== Rattus norvegicus Conserved oligomeric Golgi complex subunit 7 (Cog7) ==

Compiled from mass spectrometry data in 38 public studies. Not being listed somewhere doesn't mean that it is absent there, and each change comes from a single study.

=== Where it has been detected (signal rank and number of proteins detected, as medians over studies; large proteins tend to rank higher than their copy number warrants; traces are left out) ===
* spermatocytes: no. 810 of 4300 (1 study)
* spermatids: no. 890 of 4200 (1 study)
* prostate: no. 1300 of 3900 (1 study)
* primitive heart tube: no. 2000 of 7100 (1 study)
* neurointermediate lobe of pituitary: no. 2100 of 7400 (2 studies, 2000 to 2200)
* NR8383 cells: no. 1500 of 3700 (2 studies, 900 to 2100)
* Sertoli cells: no. 1700 of 4400 (1 study)
* heart primordium: no. 2200 of 7200 (1 study)
* spleen: no. 1600 of 2600 (1 study)
* frontal cortex: no. 2500 of 6700 (1 study)
* lateral septum: no. 2000 of 3800 (1 study)
* INS-1 832/13 cells: no. 1800 of 3200 (1 study)
* PC12 cells: no. 2100 of 3600 (3 studies, 810 to 2400)
* kidney: no. 2800 of 6200 (4 studies, 1700 to 4600)
* liver: no. 2100 of 3600 (4 studies, 1500 to 3100)
* cultured neuronal cells: no. 2800 of 6300 (1 study)
* RCS cells: no. 2100 of 3400 (1 study)
* testis: no. 1900 of 2900 (3 studies, 1500 to 2400)
* spinal cord: no. 2900 of 6200 (3 studies, 1700 to 3700)
* kidney tubules: no. 2900 of 5900 (1 study)
* bone marrow mesenchymal stromal cells: no. 3300 of 7300 (1 study)
* INS-1E cells: no. 3900 of 10000 (1 study)
* submandibular gland: no. 2800 of 4700 (1 study)
* left atrium: no. 3000 of 5600 (1 study)
* heart: no. 3300 of 6500 (2 studies, 2200 to 4400)
* glomerulus: no. 3300 of 6200 (1 study)
* hippocampus: no. 3600 of 6800 (4 studies, 2700 to 4800)
* right atrium: no. 3300 of 5700 (1 study)
* lung: no. 3100 of 5100 (3 studies, 1600 to 4300)
* right ventricle: no. 3300 of 5300 (1 study)
* left ventricle: no. 3600 of 5400 (1 study)
* INS-1 cells: no. 3500 of 5000 (1 study)

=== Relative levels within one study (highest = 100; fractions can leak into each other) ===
* fractions of INS-1E cells: cytoplasm 100, whole 56, membranes 43, nucleus 13

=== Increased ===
* pregnancy (day 18 of gestation) vs non-pregnant [liver of adult female Wistar rats]: 1.6-fold (n=7)

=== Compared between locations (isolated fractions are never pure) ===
* membrane fraction vs total lysate [Rattus norvegicus INS-1E cells]: 1.6-fold lower (n=3)
* nucleus vs total lysate [Rattus norvegicus INS-1E cells]: 4.4-fold lower (n=3)
* testis vs kidney [Rattus norvegicus]: 1.5-fold higher (n=4)